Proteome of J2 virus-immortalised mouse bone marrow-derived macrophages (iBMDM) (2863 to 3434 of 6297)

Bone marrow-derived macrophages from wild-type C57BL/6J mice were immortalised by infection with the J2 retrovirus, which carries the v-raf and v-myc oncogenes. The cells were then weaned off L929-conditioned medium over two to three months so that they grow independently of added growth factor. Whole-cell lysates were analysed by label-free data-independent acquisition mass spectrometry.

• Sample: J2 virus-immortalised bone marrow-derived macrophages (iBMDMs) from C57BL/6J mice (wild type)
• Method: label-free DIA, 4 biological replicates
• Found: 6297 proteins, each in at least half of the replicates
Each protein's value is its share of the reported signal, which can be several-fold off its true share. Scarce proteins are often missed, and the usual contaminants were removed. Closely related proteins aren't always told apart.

2863. Bloc1s4 | 26 ppm
2864. Hccs | 26 ppm
2865. Stk26/Stk24 | 26 ppm
2866. Eipr1 | 26 ppm
2867. Odr4 | 26 ppm
2868. Creld2 | 26 ppm
2869. Ppm1b | 26 ppm
2870. Thoc7 | 26 ppm
2871. Mrpl57 | 26 ppm
2872. Mmtag2 | 26 ppm
2873. Myo1d | 25 ppm
2874. Dph5 | 25 ppm
2875. Mtch1 | 25 ppm
2876. Snx30 | 25 ppm
2877. Smap1 | 25 ppm
2878. Carnmt1 | 25 ppm
2879. Trmt61a | 25 ppm
2880. Cyp20a1 | 25 ppm
2881. Cstf3 | 25 ppm
2882. Gde1 | 25 ppm
2883. Myd88 | 25 ppm
2884. Ube2g2 | 25 ppm
2885. Prim1 | 25 ppm
2886. Lgals9 | 25 ppm
2887. Mre11 | 25 ppm
2888. Kif3a | 25 ppm
2889. Yipf3 | 25 ppm
2890. Dohh | 25 ppm
2891. Echdc3 | 25 ppm
2892. Scyl2 | 25 ppm
2893. Cggbp1 | 25 ppm
2894. Nek7 | 25 ppm
2895. Pfdn5 | 25 ppm, seen in 3 of 4
2896. Flad1 | 25 ppm
2897. Yy1 | 25 ppm
2898. Vmp1 | 25 ppm
2899. Pdcd2 | 25 ppm
2900. Gclm | 25 ppm
2901. Alkbh3 | 25 ppm
2902. Tprkb | 25 ppm
2903. Faim | 25 ppm
2904. Atp6v0d2 | 25 ppm, seen in 3 of 4
2905. Ikzf1 | 25 ppm
2906. Thumpd3 | 25 ppm
2907. Ebp | 25 ppm
2908. Sypl1 | 25 ppm
2909. Brd2 | 25 ppm
2910. Bag1 | 25 ppm
2911. Gatb | 25 ppm
2912. Rbm42 | 25 ppm
2913. Kdm2a | 25 ppm
2914. Dctn4 | 25 ppm
2915. Rabgef1 | 25 ppm
2916. Ndufaf7 | 25 ppm
2917. Kti12 | 25 ppm
2918. Mphosph6 | 25 ppm
2919. Oga | 25 ppm
2920. Cpsf7 | 25 ppm
2921. Ilvbl | 25 ppm
2922. Tram1 | 25 ppm
2923. Tfe3 | 25 ppm
2924. Jmjd6 | 25 ppm
2925. Casp9 | 25 ppm
2926. Nop9 | 24 ppm
2927. Otud6b | 24 ppm
2928. Ppp3cb | 24 ppm
2929. Nhlrc3 | 24 ppm
2930. Gcdh | 24 ppm
2931. Nudt16l1 | 24 ppm
2932. Dcaf7 | 24 ppm
2933. Znhit6 | 24 ppm
2934. Mettl13 | 24 ppm
2935. Rabl6 | 24 ppm
2936. Dok1 | 24 ppm
2937. Cdca8 | 24 ppm
2938. Tgfb1 | 24 ppm
2939. Gmfg | 24 ppm
2940. Ppm1a | 24 ppm
2941. Prkrip1 | 24 ppm
2942. Spast | 24 ppm
2943. Nsun5 | 24 ppm
2944. Rmdn3 | 24 ppm
2945. Nudt2 | 24 ppm
2946. Specc1 | 24 ppm
2947. Golga2 | 24 ppm
2948. Dock10 | 24 ppm
2949. Afdn | 24 ppm
2950. Plbd2 | 24 ppm
2951. Dnajc10 | 24 ppm
2952. Gmds | 24 ppm
2953. Dph2 | 24 ppm
2954. Nubp1 | 24 ppm
2955. Copg2 | 24 ppm
2956. Kif2c | 24 ppm
2957. Scarb2 | 24 ppm
2958. Hdac6 | 24 ppm
2959. Gpx4 | 24 ppm
2960. Pola1 | 24 ppm
2961. Polr3f | 24 ppm
2962. Far1 | 24 ppm
2963. Shq1 | 24 ppm
2964. Cwf19l1 | 24 ppm
2965. Mia2 | 24 ppm
2966. Ube2a | 24 ppm
2967. Metap1d | 24 ppm
2968. Mettl2 | 24 ppm
2969. Pop7 | 24 ppm
2970. Smndc1 | 24 ppm
2971. Pfkm | 24 ppm
2972. Vps45 | 24 ppm
2973. Tmem30a | 24 ppm
2974. Sec61g | 24 ppm
2975. Arl1 | 24 ppm
2976. Xpo7 | 24 ppm
2977. Tjp2 | 24 ppm
2978. Ccdc137 | 24 ppm
2979. Eefsec | 24 ppm
2980. Dtx3l | 23 ppm
2981. Tex264 | 23 ppm
2982. Mpeg1 | 23 ppm
2983. Numb | 23 ppm
2984. Rabgap1 | 23 ppm
2985. Emb | 23 ppm
2986. Ncbp3 | 23 ppm
2987. Coil | 23 ppm
2988. Dhx33 | 23 ppm
2989. Chd1 | 23 ppm
2990. Tollip | 23 ppm
2991. Mcee | 23 ppm
2992. Pik3c3 | 23 ppm
2993. Noa1 | 23 ppm
2994. Strn3 | 23 ppm
2995. Sdhaf4 | 23 ppm, seen in 3 of 4
2996. Hddc2 | 23 ppm
2997. Ate1 | 23 ppm
2998. Pc | 23 ppm
2999. Cog7 | 23 ppm
3000. Cyria | 23 ppm
3001. Nckap5l | 23 ppm
3002. Gosr1 | 23 ppm
3003. Rbm47 | 23 ppm
3004. Smarca2 | 23 ppm
3005. Mrpl49 | 23 ppm
3006. Fxyd5 | 23 ppm
3007. Taok3 | 23 ppm
3008. Scrib | 23 ppm
3009. Rbm24/Rbm38 | 23 ppm
3010. Myo18a | 23 ppm
3011. Smpd4 | 23 ppm
3012. Pi4ka | 23 ppm
3013. Scaf8 | 23 ppm
3014. Fech | 23 ppm
3015. Adam15 | 23 ppm
3016. Fadd | 23 ppm
3017. Pih1d1 | 23 ppm
3018. Ccdc6 | 23 ppm
3019. Arhgef6 | 23 ppm
3020. Nhlrc2 | 23 ppm
3021. Twf1 | 23 ppm
3022. Lpl | 23 ppm
3023. Mrtfb | 23 ppm
3024. Nelfa | 23 ppm
3025. Psen2 | 23 ppm
3026. Mtf2 | 23 ppm
3027. Mia3 | 23 ppm
3028. Usf2 | 23 ppm
3029. Nt5c3b | 23 ppm
3030. Slc2a1 | 23 ppm
3031. Ppp2r5c | 23 ppm
3032. Dlg1 | 23 ppm
3033. Yif1b | 23 ppm
3034. Fv4 | 23 ppm
3035. Commd9 | 23 ppm
3036. Ttyh3 | 23 ppm
3037. Eci2 | 23 ppm
3038. Znf106 | 23 ppm
3039. Osbp | 23 ppm
3040. Yipf4 | 23 ppm
3041. Eri1 | 23 ppm
3042. Lancl2 | 23 ppm
3043. Tnfaip2 | 23 ppm
3044. Ythdf3 | 23 ppm
3045. Cab39 | 23 ppm
3046. Mccc1 | 23 ppm
3047. Fbxo3 | 23 ppm
3048. Znf330 | 23 ppm
3049. Mtor | 22 ppm
3050. Dctpp1 | 22 ppm
3051. Lactb | 22 ppm
3052. Bckdk | 22 ppm
3053. Aim2 | 22 ppm
3054. Sumf1 | 22 ppm
3055. Commd3 | 22 ppm
3056. Gipc1 | 22 ppm
3057. Speg | 22 ppm
3058. Cd86 | 22 ppm
3059. Fsaf1 | 22 ppm
3060. Trex1 | 22 ppm
3061. Rabep2 | 22 ppm
3062. Crocc | 22 ppm, seen in 3 of 4
3063. Napg | 22 ppm
3064. Ptpn18 | 22 ppm
3065. Irf2bp1 | 22 ppm
3066. Rpp38 | 22 ppm
3067. Gosr2 | 22 ppm
3068. Ktn1 | 22 ppm
3069. Tmem41b | 22 ppm
3070. Ndufaf5 | 22 ppm
3071. Irf3 | 22 ppm
3072. Nck1 | 22 ppm
3073. Nlrp10 | 22 ppm
3074. Tlr13 | 22 ppm
3075. Akap10 | 22 ppm
3076. Dnajb6 | 22 ppm
3077. Mrpl33 | 22 ppm
3078. Cd9 | 22 ppm
3079. Ppt1 | 22 ppm
3080. Eef1akmt4 | 22 ppm
3081. Gtf3c2 | 22 ppm
3082. Lsm2 | 22 ppm
3083. Esyt2 | 22 ppm
3084. Txnrd2 | 22 ppm
3085. Rprd1a | 22 ppm
3086. Mbd2 | 22 ppm
3087. Ipo11 | 22 ppm
3088. Cisd3 | 22 ppm
3089. Tbc1d10b | 22 ppm
3090. Nkrf | 22 ppm
3091. Tacc1 | 22 ppm
3092. Ttf2 | 22 ppm
3093. Erlin1 | 22 ppm
3094. Rif1 | 22 ppm
3095. Fnbp4 | 22 ppm
3096. Ints6 | 22 ppm
3097. Gatd1 | 22 ppm
3098. Rab11fip5 | 22 ppm
3099. Vps35l | 22 ppm
3100. Eps15 | 22 ppm
3101. Galnt2 | 22 ppm
3102. Sptlc2 | 22 ppm
3103. Hars2 | 22 ppm
3104. Dtymk | 22 ppm
3105. Isoc2a | 22 ppm
3106. Trafd1 | 22 ppm
3107. Gtf2e2 | 22 ppm
3108. H6pd | 22 ppm
3109. Ap1g1 | 22 ppm
3110. Trappc1 | 22 ppm
3111. Tmod1 | 21 ppm
3112. Nom1 | 21 ppm
3113. Rprd2 | 21 ppm
3114. Tmem209 | 21 ppm
3115. Sec24a | 21 ppm
3116. Engase | 21 ppm
3117. Parvg | 21 ppm
3118. Ap3b2/Ap3b1 | 21 ppm
3119. Dab2 | 21 ppm
3120. Dock1 | 21 ppm
3121. Lrrc58 | 21 ppm
3122. Ciao3 | 21 ppm
3123. Rhbdd1 | 21 ppm
3124. Rnf20 | 21 ppm
3125. Rbm4/Rbm4b | 21 ppm
3126. Sf3b5 | 21 ppm
3127. Sap130 | 21 ppm
3128. Agap3 | 21 ppm
3129. Ube2r2 | 21 ppm
3130. Ppwd1 | 21 ppm
3131. Ccdc127 | 21 ppm
3132. Ubl7 | 21 ppm
3133. Slc30a7 | 21 ppm
3134. Ggct | 21 ppm
3135. Ndufaf1 | 21 ppm
3136. Kif11 | 21 ppm
3137. Ppic | 21 ppm
3138. Ints2 | 21 ppm
3139. Vps52 | 21 ppm
3140. Zc3h13 | 21 ppm
3141. Mt2 | 21 ppm
3142. Pgrmc1 | 21 ppm, seen in 2 of 4
3143. Aga | 21 ppm
3144. Mtpn | 21 ppm
3145. Tyms | 21 ppm
3146. Ubr7 | 21 ppm
3147. Cnot2 | 21 ppm
3148. Ikbkb | 21 ppm
3149. Tpx2 | 21 ppm
3150. Lrch4 | 21 ppm
3151. Asrgl1 | 21 ppm
3152. Diaph2 | 21 ppm
3153. Aurka | 21 ppm
3154. Rragc | 21 ppm
3155. Sipa1 | 21 ppm
3156. Mief1 | 21 ppm
3157. Sirt5 | 21 ppm
3158. Dnm3 | 21 ppm
3159. Pex10 | 21 ppm
3160. Galns | 21 ppm
3161. Cttnbp2nl | 21 ppm
3162. Parn | 21 ppm
3163. Srgap2 | 21 ppm
3164. Ube2f | 21 ppm
3165. Chchd1 | 21 ppm
3166. Vars2 | 21 ppm
3167. Fnbp1 | 21 ppm
3168. Ldah | 21 ppm
3169. Ppil3 | 21 ppm
3170. Pxn | 21 ppm
3171. Stat3 | 21 ppm
3172. Mpi | 21 ppm
3173. Pus10 | 21 ppm
3174. Synj1 | 21 ppm
3175. Spryd4 | 21 ppm
3176. Q3U6N9 UPF0488 protein C8orf33 homolog | 21 ppm
3177. Slc7a6os | 21 ppm
3178. Parp3 | 21 ppm
3179. Eif4g3 | 21 ppm
3180. Dis3l2 | 21 ppm
3181. Rbms3/Rbms1 | 21 ppm
3182. Cmc1 | 21 ppm
3183. Card9 | 21 ppm
3184. Scyl1 | 21 ppm
3185. Cdkn2aip | 21 ppm
3186. Hspa4l | 21 ppm
3187. Rad51ap1 | 21 ppm
3188. Wdr48 | 21 ppm
3189. Apaf1 | 21 ppm
3190. Fdx2 | 21 ppm
3191. Pex16 | 21 ppm
3192. Actr1a | 21 ppm
3193. Gripap1 | 21 ppm
3194. Stx17 | 20 ppm
3195. Sugp1 | 20 ppm
3196. Parp2 | 20 ppm
3197. Ggcx | 20 ppm
3198. Mrpl51 | 20 ppm
3199. Snx8 | 20 ppm
3200. Isy1 | 20 ppm
3201. Srfbp1 | 20 ppm
3202. Ddx41 | 20 ppm
3203. Impdh1 | 20 ppm
3204. Q8R3Y5 Uncharacterized protein C19orf47 homolog | 20 ppm
3205. Cdk12 | 20 ppm
3206. Qrsl1 | 20 ppm
3207. Acap2 | 20 ppm
3208. Bak1 | 20 ppm
3209. Smap2 | 20 ppm
3210. Eml2 | 20 ppm
3211. Nrp1 | 20 ppm
3212. Nit1 | 20 ppm
3213. Tbc1d17 | 20 ppm
3214. Srpk2 | 20 ppm
3215. Inf2 | 20 ppm
3216. Rap2c | 20 ppm
3217. Fam114a2 | 20 ppm
3218. Kiaa2013 | 20 ppm
3219. Cuedc2 | 20 ppm
3220. Cox16 | 20 ppm
3221. Lias | 20 ppm
3222. Gstz1 | 20 ppm
3223. Tia1 | 20 ppm
3224. Fto | 20 ppm
3225. Rnf126 | 20 ppm
3226. Sestd1 | 20 ppm
3227. Bloc1s3 | 20 ppm
3228. Saal1 | 20 ppm
3229. Ankzf1 | 20 ppm
3230. Pik3r4 | 20 ppm
3231. Zmat2 | 20 ppm
3232. Osbpl9 | 20 ppm
3233. Papss1 | 20 ppm
3234. Snx17 | 20 ppm
3235. Trappc13 | 20 ppm
3236. Bnip1 | 20 ppm
3237. Slc12a9 | 20 ppm
3238. Tbc1d22a | 20 ppm
3239. Qtrt2 | 20 ppm
3240. Papola | 20 ppm
3241. Ak6 | 20 ppm
3242. Ctc1 | 20 ppm
3243. Ppp2r1b | 20 ppm
3244. Asf1a | 20 ppm
3245. Spart | 20 ppm
3246. Stxbp3 | 20 ppm
3247. Vps41 | 20 ppm
3248. Agk | 20 ppm
3249. Ctu1 | 20 ppm
3250. Atp6ap1 | 20 ppm
3251. Exosc7 | 19 ppm
3252. Rufy3 | 19 ppm
3253. Gpr137b | 19 ppm
3254. Polr2h | 19 ppm
3255. Lin7b/Lin7c/Lin7a | 19 ppm
3256. Nusap1 | 19 ppm
3257. Dennd4b | 19 ppm
3258. Commd1 | 19 ppm
3259. Top3b | 19 ppm
3260. Ptp4a1 | 19 ppm
3261. Rock2 | 19 ppm
3262. Wipi2 | 19 ppm
3263. Limd1 | 19 ppm
3264. Acad10 | 19 ppm
3265. Sntb2 | 19 ppm
3266. Fnta | 19 ppm
3267. Cdc42ep4 | 19 ppm
3268. Ube2s | 19 ppm
3269. D17h6s53e | 19 ppm
3270. Nudcd1 | 19 ppm
3271. Tsc22d4 | 19 ppm
3272. Tbcc | 19 ppm
3273. Cmtr1 | 19 ppm
3274. Znf512 | 19 ppm
3275. Eral1 | 19 ppm
3276. Xpo4 | 19 ppm
3277. Surf1 | 19 ppm
3278. Arhgap12 | 19 ppm
3279. Pogz | 19 ppm
3280. Tma16 | 19 ppm
3281. Ubr5 | 19 ppm
3282. Fig4 | 19 ppm
3283. Mrpl44 | 19 ppm
3284. Slc15a4 | 19 ppm
3285. Mrpl10 | 19 ppm
3286. Bod1l | 19 ppm
3287. Ano6 | 19 ppm
3288. Ascc1 | 19 ppm
3289. Tubgcp2 | 19 ppm
3290. Nkiras2 | 19 ppm
3291. Tsr2 | 19 ppm
3292. Skap2 | 19 ppm
3293. Ccdc59 | 19 ppm
3294. Ccdc25 | 19 ppm
3295. Tecpr1 | 19 ppm
3296. Patl1 | 19 ppm
3297. Med8 | 19 ppm
3298. Ikbkg | 19 ppm
3299. Trmu | 19 ppm
3300. Mrps12 | 19 ppm
3301. Itga5 | 19 ppm
3302. Bcl10 | 19 ppm
3303. Dph1 | 19 ppm
3304. Dglucy | 19 ppm
3305. Uvrag | 19 ppm
3306. Cog1 | 19 ppm
3307. Unc45a | 19 ppm
3308. Dido1 | 19 ppm
3309. F7 | 19 ppm
3310. Endog | 19 ppm
3311. Bcs1l | 19 ppm
3312. Dync1li2 | 19 ppm
3313. Acbd5 | 19 ppm
3314. Cog4 | 19 ppm
3315. Morc3 | 19 ppm
3316. Tbk1 | 19 ppm
3317. Riok1 | 19 ppm
3318. Cul2 | 18 ppm
3319. Mcu | 18 ppm
3320. Fli1 | 18 ppm
3321. Vps33b | 18 ppm
3322. Taf9 | 18 ppm
3323. Itgav | 18 ppm
3324. Kif15 | 18 ppm
3325. Golt1b | 18 ppm
3326. Rasa3 | 18 ppm
3327. Entpd1 | 18 ppm
3328. Pdxp | 18 ppm
3329. Mnat1 | 18 ppm
3330. Pacc1 | 18 ppm
3331. Itgb5 | 18 ppm
3332. Dock11 | 18 ppm
3333. Setd3 | 18 ppm
3334. Zfp36l2 | 18 ppm
3335. Ehmt1 | 18 ppm
3336. Araf | 18 ppm
3337. Qrich1 | 18 ppm
3338. Polr3d | 18 ppm
3339. Oxr1 | 18 ppm
3340. Tmem120a | 18 ppm
3341. Prpf38b | 18 ppm
3342. Map3k20 | 18 ppm
3343. Ttc9c | 18 ppm
3344. Trappc5 | 18 ppm
3345. Gemin8 | 18 ppm
3346. Zwint | 18 ppm
3347. Atpaf1 | 18 ppm
3348. Ints4 | 18 ppm
3349. Plcb3 | 18 ppm
3350. Dctn6 | 18 ppm
3351. Tbc1d4 | 18 ppm
3352. Mdc1 | 18 ppm
3353. Gins3 | 18 ppm
3354. Trim32 | 18 ppm
3355. Phc2 | 18 ppm
3356. Snf8 | 18 ppm
3357. Irak4 | 18 ppm
3358. Adss1 | 18 ppm
3359. Gtf3c5 | 18 ppm
3360. Dennd10 | 18 ppm
3361. Flcn | 18 ppm
3362. Pdpk1 | 18 ppm
3363. Taf12 | 18 ppm
3364. Cox20 | 18 ppm
3365. Nelfb | 18 ppm
3366. Septin6 | 18 ppm
3367. Gstt3 | 18 ppm
3368. IntS13 | 18 ppm
3369. Capn2 | 18 ppm
3370. Ppfibp1 | 18 ppm
3371. Leng8 | 18 ppm
3372. Gins1 | 18 ppm
3373. Ppip5k2 | 18 ppm
3374. Tor1aip2 | 18 ppm
3375. Sh2b2 | 18 ppm
3376. Lemd2 | 18 ppm
3377. Nadk2 | 18 ppm
3378. Gpalpp1 | 18 ppm
3379. Cdipt | 18 ppm, seen in 3 of 4
3380. Lrrfip2 | 18 ppm
3381. Ubac2 | 18 ppm
3382. Ubqln4 | 18 ppm
3383. Gk | 18 ppm
3384. Szrd1 | 18 ppm
3385. Ints1 | 18 ppm
3386. Supt7l | 18 ppm
3387. Cdk5rap3 | 18 ppm
3388. Gabpa | 18 ppm
3389. Cpox | 18 ppm
3390. Ints11 | 18 ppm
3391. Dph7 | 18 ppm
3392. Gatm | 18 ppm
3393. Suz12 | 18 ppm
3394. Uck2 | 18 ppm
3395. Cdc23 | 17 ppm
3396. Clasp1 | 17 ppm
3397. Tbc1d13 | 17 ppm
3398. Ube2h | 17 ppm
3399. Pdrg1 | 17 ppm
3400. Cds2 | 17 ppm
3401. Gstm5 | 17 ppm
3402. Ncdn | 17 ppm
3403. Ppp4r3a | 17 ppm
3404. Ei24 | 17 ppm, seen in 3 of 4
3405. Incenp | 17 ppm
3406. Alad | 17 ppm
3407. Creb1 | 17 ppm
3408. Nol8 | 17 ppm
3409. Rabggta | 17 ppm
3410. Pdlim2 | 17 ppm
3411. Brd3 | 17 ppm
3412. Hectd3 | 17 ppm
3413. Vrk2 | 17 ppm
3414. Ltn1 | 17 ppm
3415. Strn4 | 17 ppm
3416. Pts | 17 ppm
3417. Tent4b | 17 ppm
3418. Vps72 | 17 ppm
3419. Cacul1 | 17 ppm
3420. Bckdhb | 17 ppm
3421. Rps6kb1 | 17 ppm
3422. Abi2/Abi1 | 17 ppm
3423. Mocs3 | 17 ppm
3424. Ssr4 | 17 ppm
3425. Vrk3 | 17 ppm
3426. Scaf1 | 17 ppm
3427. Fgd2 | 17 ppm
3428. Synj2bp | 17 ppm
3429. Polr2g | 17 ppm
3430. Rtn4 | 17 ppm
3431. Dok3 | 17 ppm
3432. Lamtor3 | 17 ppm
3433. Wdr75 | 17 ppm
3434. Cryl1 | 17 ppm